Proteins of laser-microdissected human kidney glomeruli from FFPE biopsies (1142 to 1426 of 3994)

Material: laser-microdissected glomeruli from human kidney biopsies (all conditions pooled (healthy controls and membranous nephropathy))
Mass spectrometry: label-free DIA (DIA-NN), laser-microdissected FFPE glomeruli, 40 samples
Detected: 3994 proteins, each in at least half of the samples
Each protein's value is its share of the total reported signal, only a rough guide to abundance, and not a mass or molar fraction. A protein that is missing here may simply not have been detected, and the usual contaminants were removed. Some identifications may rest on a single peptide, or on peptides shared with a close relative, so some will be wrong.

1142. IMPA2, Inositol monophosphatase 2: 0.0042 ppm
1143. RPL10, Large ribosomal subunit protein uL16: 0.0042 ppm, seen in 37 of 40
1144. TRIP10, Cdc42-interacting protein 4: 0.0042 ppm
1145. TSG101, Tumor susceptibility gene 101 protein: 0.0042 ppm
1146. RPS20, Small ribosomal subunit protein uS10: 0.0042 ppm, seen in 38 of 40
1147. RUVBL1, RuvB-like 1: 0.0042 ppm
1148. GNS, N-acetylglucosamine-6-sulfatase: 0.0042 ppm
1149. GCN1, Stalled ribosome sensor GCN1: 0.0042 ppm
1150. MMRN2, Multimerin-2: 0.0042 ppm
1151. IST1, IST1 homolog: 0.0042 ppm
1152. NRIP2, Nuclear receptor-interacting protein 2: 0.0042 ppm
1153. FLII, Protein flightless-1 homolog: 0.0042 ppm
1154. POR, NADPH--cytochrome P450 reductase: 0.0042 ppm
1155. KDELR1, ER lumen protein-retaining receptor 1: 0.0042 ppm
1156. AP3B1, AP-3 complex subunit beta-1: 0.0042 ppm
1157. SNTB2, Beta-2-syntrophin: 0.0042 ppm
1158. EIF3F, Eukaryotic translation initiation factor 3 subunit F: 0.0042 ppm
1159. TKFC, Triokinase/FMN cyclase: 0.0042 ppm, seen in 38 of 40
1160. PDGFRB, Platelet-derived growth factor receptor beta: 0.0042 ppm
1161. LRRC47, Leucine-rich repeat-containing protein 47: 0.0042 ppm
1162. LRPAP1, Alpha-2-macroglobulin receptor-associated protein: 0.0042 ppm, seen in 39 of 40
1163. SLC1A5, Neutral amino acid transporter B(0): 0.0042 ppm, seen in 39 of 40
1164. MT-CO3, Cytochrome c oxidase subunit 3: 0.0042 ppm, seen in 35 of 40
1165. LONP1, Lon protease homolog, mitochondrial: 0.0042 ppm
1166. SKP1, S-phase kinase-associated protein 1: 0.0042 ppm
1167. CRKL, Crk-like protein: 0.0042 ppm
1168. GATD1, Glutamine amidotransferase-like class 1 domain-containing protein 1: 0.0042 ppm, seen in 39 of 40
1169. C1QC, Complement C1q subcomponent subunit C: 0.0042 ppm, seen in 31 of 40
1170. NCKAP1, Nck-associated protein 1: 0.0042 ppm
1171. LSM3, U6 snRNA-associated Sm-like protein LSm3: 0.0042 ppm
1172. C11orf68, UPF0696 protein C11orf68: 0.0041 ppm
1173. PAFAH1B1, Platelet-activating factor acetylhydrolase IB subunit beta: 0.0041 ppm
1174. CDH13, Cadherin-13: 0.0041 ppm
1175. ITIH4, Inter-alpha-trypsin inhibitor heavy chain H4: 0.0041 ppm, seen in 33 of 40
1176. MTDH, Protein LYRIC: 0.0041 ppm
1177. TBCB, Tubulin-folding cofactor B: 0.0041 ppm
1178. PPP1R7, Protein phosphatase 1 regulatory subunit 7: 0.0041 ppm
1179. LTA4H, Leukotriene A-4 hydrolase: 0.0041 ppm
1180. GLYATL1, Glycine N-acyltransferase-like protein 1: 0.0041 ppm, seen in 33 of 40
1181. RPS6KA3, Ribosomal protein S6 kinase alpha-3: 0.0041 ppm, seen in 35 of 40
1182. PSMB10, Proteasome subunit beta type-10: 0.0041 ppm
1183. STT3A, Dolichyl-diphosphooligosaccharide--protein glycosyltransferase subunit STT3A: 0.0041 ppm
1184. EPB41L2, Band 4.1-like protein 2: 0.0041 ppm
1185. NDUFB8, NADH dehydrogenase [ubiquinone] 1 beta subcomplex subunit 8, mitochondrial: 0.0041 ppm, seen in 39 of 40
1186. SNRPA, U1 small nuclear ribonucleoprotein A: 0.0041 ppm
1187. SCRN1, Secernin-1: 0.0041 ppm
1188. ARF4, ADP-ribosylation factor 4: 0.0041 ppm
1189. LBP, Lipopolysaccharide-binding protein: 0.0041 ppm
1190. LETM1, Mitochondrial proton/calcium exchanger protein: 0.0041 ppm, seen in 36 of 40
1191. PSMB8, Proteasome subunit beta type-8: 0.0041 ppm
1192. CC2D1A, Coiled-coil and C2 domain-containing protein 1A: 0.0041 ppm, seen in 35 of 40
1193. SUOX, Sulfite oxidase, mitochondrial: 0.0041 ppm, seen in 39 of 40
1194. THEM6, Protein THEM6: 0.0041 ppm, seen in 38 of 40
1195. NIBAN2, Protein Niban 2: 0.0041 ppm
1196. NUP93, Nuclear pore complex protein Nup93: 0.0041 ppm
1197. KARS1, Lysine--tRNA ligase: 0.0041 ppm
1198. RARS1, Arginine--tRNA ligase, cytoplasmic: 0.0041 ppm
1199. PSMB9, Proteasome subunit beta type-9: 0.0041 ppm
1200. KDSR, 3-ketodihydrosphingosine reductase: 0.0041 ppm
1201. TIAL1, Nucleolysin TIAR: 0.0041 ppm, seen in 37 of 40
1202. TMEM123, Porimin: 0.0041 ppm
1203. UGT1A6, UDP-glucuronosyltransferase 1A6: 0.004 ppm, seen in 35 of 40
1204. HPRT1, Hypoxanthine-guanine phosphoribosyltransferase: 0.004 ppm, seen in 39 of 40
1205. AKAP12, A-kinase anchor protein 12: 0.004 ppm
1206. ABCF1, ATP-binding cassette sub-family F member 1: 0.004 ppm, seen in 39 of 40
1207. CRYAA, Alpha-crystallin A chain: 0.004 ppm, seen in 33 of 40
1208. VWA5A, von Willebrand factor A domain-containing protein 5A: 0.004 ppm, seen in 37 of 40
1209. PRPSAP1, Phosphoribosyl pyrophosphate synthase-associated protein 1: 0.004 ppm, seen in 34 of 40
1210. RBM3, RNA-binding protein 3: 0.004 ppm
1211. EGFR, Epidermal growth factor receptor: 0.004 ppm, seen in 36 of 40
1212. SAR1A, Small COPII coat GTPase SAR1A: 0.004 ppm
1213. GMPPB, Mannose-1-phosphate guanylyltransferase catalytic subunit beta: 0.004 ppm
1214. BPHL, Serine hydrolase BPHL: 0.004 ppm, seen in 34 of 40
1215. CUL2, Cullin-2: 0.004 ppm, seen in 34 of 40
1216. CRAT, Carnitine O-acetyltransferase: 0.004 ppm, seen in 34 of 40
1217. NAPA, Alpha-soluble NSF attachment protein: 0.004 ppm
1218. CPNE1, Copine-1: 0.004 ppm
1219. PSMD1, 26S proteasome non-ATPase regulatory subunit 1: 0.004 ppm
1220. HAL, Histidine ammonia-lyase: 0.004 ppm, seen in 38 of 40
1221. AMPD2, AMP deaminase 2: 0.004 ppm, seen in 39 of 40
1222. IDH3B, Isocitrate dehydrogenase [NAD] subunit beta, mitochondrial: 0.004 ppm
1223. PARVA, Alpha-parvin: 0.004 ppm, seen in 39 of 40
1224. MRC2, C-type mannose receptor 2: 0.004 ppm
1225. PSMD3, 26S proteasome non-ATPase regulatory subunit 3: 0.004 ppm
1226. PDZK1, Na(+)/H(+) exchange regulatory cofactor NHE-RF3: 0.004 ppm, seen in 35 of 40
1227. ADH5, Alcohol dehydrogenase class-3: 0.004 ppm
1228. GUCY1B1, Guanylate cyclase soluble subunit beta-1: 0.004 ppm, seen in 38 of 40
1229. SRP14, Signal recognition particle 14 kDa protein: 0.004 ppm, seen in 39 of 40
1230. STK24, Serine/threonine-protein kinase 24: 0.004 ppm, seen in 39 of 40
1231. CLINT1, Clathrin interactor 1: 0.004 ppm
1232. NSFL1C, NSFL1 cofactor p47: 0.004 ppm
1233. STAT3, Signal transducer and activator of transcription 3: 0.004 ppm
1234. TM4SF1, Transmembrane 4 L6 family member 1: 0.004 ppm, seen in 34 of 40
1235. PPM1F, Protein phosphatase 1F: 0.004 ppm
1236. RMND5A, E3 ubiquitin-protein transferase RMND5A: 0.004 ppm, seen in 27 of 40
1237. DHX30, ATP-dependent RNA helicase DHX30: 0.004 ppm, seen in 36 of 40
1238. KANK3, KN motif and ankyrin repeat domain-containing protein 3: 0.004 ppm
1239. ADIRF, Adipogenesis regulatory factor: 0.0039 ppm, seen in 39 of 40
1240. IMPDH2, Inosine-5'-monophosphate dehydrogenase 2: 0.0039 ppm
1241. TMTC3, Protein O-mannosyl-transferase TMTC3: 0.0039 ppm, seen in 37 of 40
1242. CTBP1, C-terminal-binding protein 1: 0.0039 ppm
1243. CHMP4B, Charged multivesicular body protein 4b: 0.0039 ppm
1244. RBM25, RNA-binding protein 25: 0.0039 ppm
1245. FAM120A, Constitutive coactivator of PPAR-gamma-like protein 1: 0.0039 ppm
1246. NSF, Vesicle-fusing ATPase: 0.0039 ppm
1247. HDAC1, Histone deacetylase 1: 0.0039 ppm, seen in 33 of 40
1248. NOP58, Nucleolar protein 58: 0.0039 ppm, seen in 39 of 40
1249. AARS1, Alanine--tRNA ligase, cytoplasmic: 0.0039 ppm
1250. MYEF2, Myelin expression factor 2: 0.0039 ppm, seen in 36 of 40
1251. F11R, Junctional adhesion molecule A: 0.0039 ppm
1252. ENG, Endoglin: 0.0039 ppm
1253. GYG1, Glycogenin-1: 0.0039 ppm, seen in 29 of 40
1254. TMSB4X, Thymosin beta-4: 0.0039 ppm, seen in 30 of 40
1255. RRAS2, Ras-related protein R-Ras2: 0.0039 ppm, seen in 37 of 40
1256. NIF3L1, NIF3-like protein 1: 0.0039 ppm, seen in 34 of 40
1257. ACAD10, Acyl-CoA dehydrogenase family member 10: 0.0039 ppm, seen in 34 of 40
1258. RAVER1, Ribonucleoprotein PTB-binding 1: 0.0039 ppm, seen in 38 of 40
1259. ARHGEF12, Rho guanine nucleotide exchange factor 12: 0.0039 ppm
1260. TJP2, Tight junction protein 2: 0.0039 ppm
1261. ATP6V1G1, V-type proton ATPase subunit G 1: 0.0039 ppm
1262. SAMHD1, Deoxynucleoside triphosphate triphosphohydrolase SAMHD1: 0.0039 ppm
1263. PON2, Serum paraoxonase/arylesterase 2: 0.0039 ppm, seen in 36 of 40
1264. EFNB1, Ephrin-B1: 0.0039 ppm
1265. CES2, Cocaine esterase: 0.0039 ppm, seen in 37 of 40
1266. CGNL1, Cingulin-like protein 1: 0.0039 ppm
1267. ACSS3, Acyl-CoA synthetase short-chain family member 3, mitochondrial: 0.0039 ppm, seen in 34 of 40
1268. GFUS, GDP-L-fucose synthase: 0.0039 ppm, seen in 39 of 40
1269. SULT1A1, Sulfotransferase 1A1: 0.0039 ppm, seen in 37 of 40
1270. AGT, Angiotensinogen: 0.0039 ppm, seen in 38 of 40
1271. SNRPE, Small nuclear ribonucleoprotein E: 0.0039 ppm
1272. WDR13, WD repeat-containing protein 13: 0.0039 ppm
1273. AP1G1, AP-1 complex subunit gamma-1: 0.0039 ppm
1274. DERA, Deoxyribose-phosphate aldolase: 0.0039 ppm
1275. NUDT16, U8 snoRNA-decapping enzyme: 0.0039 ppm, seen in 39 of 40
1276. LRP1, Prolow-density lipoprotein receptor-related protein 1: 0.0039 ppm
1277. PGM5, Phosphoglucomutase-like protein 5: 0.0039 ppm, seen in 37 of 40
1278. EPPK1, Epiplakin: 0.0038 ppm, seen in 39 of 40
1279. EIF3I, Eukaryotic translation initiation factor 3 subunit I: 0.0038 ppm
1280. EPB41L5, Band 4.1-like protein 5: 0.0038 ppm, seen in 39 of 40
1281. DUSP23, Dual specificity protein phosphatase 23: 0.0038 ppm, seen in 39 of 40
1282. FLNC, Filamin-C: 0.0038 ppm, seen in 39 of 40
1283. AGTRAP, Type-1 angiotensin II receptor-associated protein: 0.0038 ppm, seen in 38 of 40
1284. MCCC1, Methylcrotonoyl-CoA carboxylase subunit alpha, mitochondrial: 0.0038 ppm, seen in 37 of 40
1285. ECM1, Extracellular matrix protein 1: 0.0038 ppm
1286. EFEMP1, EGF-containing fibulin-like extracellular matrix protein 1: 0.0038 ppm, seen in 37 of 40
1287. ASPSCR1, Tether containing UBX domain for GLUT4: 0.0038 ppm, seen in 35 of 40
1288. TOM1L2, TOM1-like protein 2: 0.0038 ppm, seen in 39 of 40
1289. IAH1, Isoamyl acetate-hydrolyzing esterase 1 homolog: 0.0038 ppm, seen in 39 of 40
1290. GNA11, Guanine nucleotide-binding protein subunit alpha-11: 0.0038 ppm
1291. SCRN2, Secernin-2: 0.0038 ppm, seen in 38 of 40
1292. NOP56, Nucleolar protein 56: 0.0038 ppm
1293. ACSM2A, Acyl-coenzyme A synthetase ACSM2A, mitochondrial: 0.0038 ppm, seen in 33 of 40
1294. VAMP2, Vesicle-associated membrane protein 2: 0.0038 ppm, seen in 35 of 40
1295. FKBP5, Peptidyl-prolyl cis-trans isomerase FKBP5: 0.0038 ppm
1296. ARF5, ADP-ribosylation factor 5: 0.0038 ppm, seen in 39 of 40
1297. AP3M1, AP-3 complex subunit mu-1: 0.0038 ppm, seen in 38 of 40
1298. VPS4A, Vacuolar protein sorting-associated protein 4A: 0.0038 ppm, seen in 39 of 40
1299. GAS2, Growth arrest-specific protein 2: 0.0038 ppm, seen in 39 of 40
1300. PPP4C, Serine/threonine-protein phosphatase 4 catalytic subunit: 0.0038 ppm, seen in 39 of 40
1301. CRTAC1, Cartilage acidic protein 1: 0.0038 ppm, seen in 35 of 40
1302. SUN1, SUN domain-containing protein 1: 0.0038 ppm
1303. GOLGB1, Golgin subfamily B member 1: 0.0038 ppm, seen in 37 of 40
1304. SEC61B, Protein transport protein Sec61 subunit beta: 0.0038 ppm, seen in 38 of 40
1305. SAMM50, Sorting and assembly machinery component 50 homolog: 0.0038 ppm, seen in 39 of 40
1306. ATPAF2, ATP synthase mitochondrial F1 complex assembly factor 2: 0.0038 ppm, seen in 37 of 40
1307. PDIA4, Protein disulfide-isomerase A4: 0.0038 ppm
1308. CHMP2A, Charged multivesicular body protein 2a: 0.0038 ppm, seen in 33 of 40
1309. ATXN2L, Ataxin-2-like protein: 0.0038 ppm, seen in 37 of 40
1310. TRIM47, E3 ubiquitin-protein ligase TRIM47: 0.0038 ppm, seen in 33 of 40
1311. TM9SF4, Transmembrane 9 superfamily member 4: 0.0038 ppm
1312. TMED2, Transmembrane emp24 domain-containing protein 2: 0.0038 ppm
1313. EIF2S1, Eukaryotic translation initiation factor 2 subunit 1: 0.0038 ppm
1314. NIPSNAP3A, Protein NipSnap homolog 3A: 0.0038 ppm
1315. NIT1, Deaminated glutathione amidase: 0.0038 ppm, seen in 39 of 40
1316. TPR, Nucleoprotein TPR: 0.0038 ppm
1317. CTNNB1, Catenin beta-1: 0.0038 ppm
1318. S100A4, Protein S100-A4: 0.0038 ppm, seen in 34 of 40
1319. GSK3A, Glycogen synthase kinase-3 alpha: 0.0038 ppm, seen in 36 of 40
1320. PPP3CA, Protein phosphatase 3 catalytic subunit alpha: 0.0038 ppm, seen in 37 of 40
1321. PCMT1, Protein-L-isoaspartate(D-aspartate) O-methyltransferase: 0.0037 ppm
1322. IFIT5, Interferon-induced protein with tetratricopeptide repeats 5: 0.0037 ppm, seen in 37 of 40
1323. LSS, Lanosterol synthase: 0.0037 ppm, seen in 37 of 40
1324. FAM98A, Protein FAM98A: 0.0037 ppm, seen in 31 of 40
1325. NCLN, BOS complex subunit NCLN: 0.0037 ppm
1326. ECI2, Enoyl-CoA delta isomerase 2: 0.0037 ppm, seen in 37 of 40
1327. QPRT, Nicotinate-nucleotide pyrophosphorylase [carboxylating]: 0.0037 ppm, seen in 38 of 40
1328. MACF1: 0.0037 ppm
1329. HMOX2, Heme oxygenase 2: 0.0037 ppm, seen in 33 of 40
1330. MTARC2, Mitochondrial amidoxime reducing component 2: 0.0037 ppm, seen in 39 of 40
1331. CDC37, Hsp90 co-chaperone Cdc37: 0.0037 ppm
1332. VIL1, Villin-1: 0.0037 ppm, seen in 34 of 40
1333. PICALM, Phosphatidylinositol-binding clathrin assembly protein: 0.0037 ppm
1334. KANK2, KN motif and ankyrin repeat domain-containing protein 2: 0.0037 ppm
1335. STRAP, Serine-threonine kinase receptor-associated protein: 0.0037 ppm, seen in 39 of 40
1336. EPB41L1, Band 4.1-like protein 1: 0.0037 ppm, seen in 32 of 40
1337. B3GAT3, Galactosylgalactosylxylosylprotein 3-beta-glucuronosyltransferase 3: 0.0037 ppm, seen in 33 of 40
1338. WDR44, WD repeat-containing protein 44: 0.0037 ppm, seen in 33 of 40
1339. THSD7A, Thrombospondin type-1 domain-containing protein 7A: 0.0037 ppm, seen in 39 of 40
1340. PPM1A, Protein phosphatase 1A: 0.0037 ppm
1341. AGO2, Protein argonaute-2: 0.0037 ppm, seen in 38 of 40
1342. DUSP3, Dual specificity protein phosphatase 3: 0.0037 ppm
1343. SFXN1, Sideroflexin-1: 0.0037 ppm, seen in 37 of 40
1344. NDUFA10, NADH dehydrogenase [ubiquinone] 1 alpha subcomplex subunit 10, mitochondrial: 0.0037 ppm
1345. COPS6, COP9 signalosome complex subunit 6: 0.0037 ppm
1346. LARP1, La-related protein 1: 0.0037 ppm, seen in 39 of 40
1347. NAPRT, Nicotinate phosphoribosyltransferase: 0.0037 ppm, seen in 39 of 40
1348. RIPOR1, Rho family-interacting cell polarization regulator 1: 0.0037 ppm
1349. CYC1, Cytochrome c1, heme protein, mitochondrial: 0.0037 ppm, seen in 39 of 40
1350. DDI2, Protein DDI1 homolog 2: 0.0037 ppm, seen in 35 of 40
1351. EDF1, Endothelial differentiation-related factor 1: 0.0037 ppm, seen in 39 of 40
1352. ZFR, Zinc finger RNA-binding protein: 0.0037 ppm, seen in 30 of 40
1353. ACAD8, Isobutyryl-CoA dehydrogenase, mitochondrial: 0.0037 ppm, seen in 38 of 40
1354. ZZEF1, Zinc finger ZZ-type and EF-hand domain-containing protein 1: 0.0037 ppm, seen in 32 of 40
1355. PCYT2, Ethanolamine-phosphate cytidylyltransferase: 0.0037 ppm, seen in 39 of 40
1356. GOLGA3, Golgin subfamily A member 3: 0.0037 ppm, seen in 34 of 40
1357. PSMD8, 26S proteasome non-ATPase regulatory subunit 8: 0.0037 ppm, seen in 32 of 40
1358. MSRA, Mitochondrial peptide methionine sulfoxide reductase: 0.0037 ppm, seen in 39 of 40
1359. ERAP1, Endoplasmic reticulum aminopeptidase 1: 0.0037 ppm
1360. SIAE, Sialate O-acetylesterase: 0.0037 ppm, seen in 39 of 40
1361. MACROH2A2, Core histone macro-H2A.2: 0.0037 ppm
1362. RDH11, Retinol dehydrogenase 11: 0.0037 ppm
1363. PPP5C, Serine/threonine-protein phosphatase 5: 0.0037 ppm, seen in 35 of 40
1364. DCTN3, Dynactin subunit 3: 0.0037 ppm, seen in 39 of 40
1365. ADGRE5, Adhesion G protein-coupled receptor E5: 0.0037 ppm, seen in 35 of 40
1366. SNX2, Sorting nexin-2: 0.0037 ppm
1367. XRN2, 5'-3' exoribonuclease 2: 0.0037 ppm
1368. PRPF8, Pre-mRNA-processing-splicing factor 8: 0.0037 ppm
1369. GSTK1, Glutathione S-transferase kappa 1: 0.0037 ppm
1370. SNX27, Sorting nexin-27: 0.0037 ppm
1371. UPF1, Regulator of nonsense transcripts 1: 0.0037 ppm
1372. SEL1L, Protein sel-1 homolog 1: 0.0037 ppm, seen in 39 of 40
1373. CAVIN1, Caveolae-associated protein 1: 0.0037 ppm
1374. ROCK2, Rho-associated protein kinase 2: 0.0037 ppm
1375. GTPBP1, GTP-binding protein 1: 0.0037 ppm, seen in 38 of 40
1376. STT3B, Dolichyl-diphosphooligosaccharide--protein glycosyltransferase subunit STT3B: 0.0037 ppm
1377. TRAP1, Heat shock protein 75 kDa, mitochondrial: 0.0037 ppm, seen in 39 of 40
1378. CC2D1B, Coiled-coil and C2 domain-containing protein 1B: 0.0037 ppm, seen in 32 of 40
1379. DDRGK1, DDRGK domain-containing protein 1: 0.0036 ppm
1380. DCTN1, Dynactin subunit 1: 0.0036 ppm
1381. BSG, Basigin: 0.0036 ppm
1382. TSN, Translin: 0.0036 ppm
1383. CPA4, Carboxypeptidase A4: 0.0036 ppm, seen in 39 of 40
1384. ARPC1B, Actin-related protein 2/3 complex subunit 1B: 0.0036 ppm
1385. MAT2A, S-adenosylmethionine synthase isoform type-2: 0.0036 ppm
1386. PAWR, PRKC apoptosis WT1 regulator protein: 0.0036 ppm
1387. ETFDH, Electron transfer flavoprotein-ubiquinone oxidoreductase, mitochondrial: 0.0036 ppm, seen in 39 of 40
1388. CYFIP2, Cytoplasmic FMR1-interacting protein 2: 0.0036 ppm, seen in 33 of 40
1389. ATP2B1, Plasma membrane calcium-transporting ATPase 1: 0.0036 ppm, seen in 34 of 40
1390. CCT7, T-complex protein 1 subunit eta: 0.0036 ppm
1391. LCP1, Plastin-2: 0.0036 ppm
1392. EPRS1, Bifunctional glutamate/proline--tRNA ligase: 0.0036 ppm
1393. EIF2B4, Translation initiation factor eIF2B subunit delta: 0.0036 ppm, seen in 38 of 40
1394. C9orf64: 0.0036 ppm
1395. PSAP, Prosaposin: 0.0036 ppm, seen in 31 of 40
1396. FUS, RNA-binding protein FUS: 0.0036 ppm
1397. ITGB3, Integrin beta-3: 0.0036 ppm
1398. COPS3, COP9 signalosome complex subunit 3: 0.0036 ppm, seen in 39 of 40
1399. ABHD11, sn-1-specific diacylglycerol lipase ABHD11: 0.0036 ppm, seen in 35 of 40
1400. GPRIN3, G protein-regulated inducer of neurite outgrowth 3: 0.0036 ppm, seen in 34 of 40
1401. EPS8L2, Epidermal growth factor receptor kinase substrate 8-like protein 2: 0.0036 ppm
1402. PCYT1A, Choline-phosphate cytidylyltransferase A: 0.0036 ppm, seen in 36 of 40
1403. BCAP31, B-cell receptor-associated protein 31: 0.0036 ppm
1404. RPL3, Large ribosomal subunit protein uL3: 0.0036 ppm
1405. ITIH5, Inter-alpha-trypsin inhibitor heavy chain H5: 0.0036 ppm
1406. APPL2, DCC-interacting protein 13-beta: 0.0036 ppm, seen in 39 of 40
1407. PSMD5, 26S proteasome non-ATPase regulatory subunit 5: 0.0036 ppm
1408. PITRM1, Presequence protease, mitochondrial: 0.0036 ppm, seen in 33 of 40
1409. RAP2B, Ras-related protein Rap-2b: 0.0036 ppm, seen in 38 of 40
1410. GFM1, Elongation factor G, mitochondrial: 0.0036 ppm
1411. SNAP29, Synaptosomal-associated protein 29: 0.0036 ppm, seen in 38 of 40
1412. DNAJC3, DnaJ homolog subfamily C member 3: 0.0036 ppm, seen in 37 of 40
1413. PRAF2, PRA1 family protein 2: 0.0036 ppm
1414. PHPT1, 14 kDa phosphohistidine phosphatase: 0.0036 ppm, seen in 31 of 40
1415. DDX3X, ATP-dependent RNA helicase DDX3X: 0.0036 ppm
1416. TTC1, Tetratricopeptide repeat protein 1: 0.0036 ppm, seen in 33 of 40
1417. SLCO2A1, Solute carrier organic anion transporter family member 2A1: 0.0036 ppm, seen in 36 of 40
1418. NUDT19, Acyl-coenzyme A diphosphatase NUDT19: 0.0036 ppm, seen in 34 of 40
1419. NUTF2, Nuclear transport factor 2: 0.0036 ppm, seen in 33 of 40
1420. YARS2, Tyrosine--tRNA ligase, mitochondrial: 0.0036 ppm, seen in 33 of 40
1421. HM13, Signal peptide peptidase: 0.0036 ppm, seen in 37 of 40
1422. MRI1, Methylthioribose-1-phosphate isomerase: 0.0036 ppm
1423. SNX5, Sorting nexin-5: 0.0036 ppm
1424. DHX15, ATP-dependent RNA helicase DHX15: 0.0036 ppm
1425. XPO7, Exportin-7: 0.0036 ppm, seen in 39 of 40
1426. HMGCL, Hydroxymethylglutaryl-CoA lyase, mitochondrial: 0.0036 ppm, seen in 37 of 40